Polar metabolites in wild-type Salmonella enterica Typhimurium LT2 cells grown in minimal medium

Wild-type Salmonella enterica serovar Typhimurium LT2 was grown for 16 h in minimal medium. The cells were then pelleted, washed in water, extracted with cold methanol/water and profiled by proton NMR. This culture is the reference condition for studies of the reactive-intermediate deaminase RidA.

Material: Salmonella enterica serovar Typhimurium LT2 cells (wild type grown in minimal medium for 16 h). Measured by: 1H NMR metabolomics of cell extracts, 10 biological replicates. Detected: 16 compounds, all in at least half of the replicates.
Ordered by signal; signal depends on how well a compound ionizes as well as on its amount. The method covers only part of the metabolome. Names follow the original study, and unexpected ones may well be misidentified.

• Acetic acid
• Putrescine
• Glutamic acid
• Coenzyme A
• Alanine
• Formic acid
• Uracil
• Threonine
• Valine
• Ethanolamine
• Glutamine
• Succinic acid
• N-Acetylputrescine
• Pyruvic acid
• Nicotinic acid
• Phenylalanine

Acetate, putrescine and glutamate lead the list, in keeping with the large glutamate and polyamine pools of enteric bacteria. NMR peak areas scale with the number of contributing protons as well as with concentration, so ranks between different compounds are approximate. Some acetate may come from medium carried over after the single water wash.